Title: SMF3 (Putative divalent metal ion transporter), Candida albicans [Q5ACZ8]

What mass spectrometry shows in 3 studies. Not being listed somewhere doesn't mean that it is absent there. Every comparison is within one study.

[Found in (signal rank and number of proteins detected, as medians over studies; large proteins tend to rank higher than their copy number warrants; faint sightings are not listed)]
  cultured cells	#1800 of 3900 (2 studies, 1000 to 2600)

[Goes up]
  Lee medium vs YNB minimal medium [Candida albicans SC5314 cells]: 5.2-fold (n=4)
  Spider medium vs YNB minimal medium [Candida albicans SC5314 cells]: 2.2-fold (n=4)